# Gap junction protein (Gjc3), Rattus norvegicus

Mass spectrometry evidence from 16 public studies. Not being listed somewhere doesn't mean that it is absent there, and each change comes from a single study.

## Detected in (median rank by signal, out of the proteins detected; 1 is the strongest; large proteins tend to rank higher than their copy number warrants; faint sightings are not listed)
spinal cord  rank 1500 of 6700 (2 studies, 570 to 2400)
trigeminal ganglion  rank 1300 of 4800 (1 study)
brain  rank 1200 of 3900 (3 studies, 740 to 1800)
spinal dorsal horn  rank 960 of 1700 (1 study)
oligodendrocyte precursor cells  rank 1400 of 3400 (1 study)
neocortex  rank 2100 of 3300 (1 study)
hippocampus  rank 2600 of 5000 (6 studies, 1600 to 4800)
cerebellar white matter  rank 2900 of 4900 (1 study)
medial prefrontal cortex  rank 2800 of 4500 (1 study)

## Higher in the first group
spontaneously hypertensive vs Wistar Kyoto rats, both 30 weeks old [frontal cortex of 30-week-old rats]: 1.7× (n=4)
6 days of differentiation vs undifferentiated [primary oligodendrocyte precursor cells from neonatal rat cortex, differentiated in culture]: 2.9× (n=2)

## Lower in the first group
NHE6 knockout vs wild type [hippocampus of 8.5-month-old male rats]: 1.7× (n=7)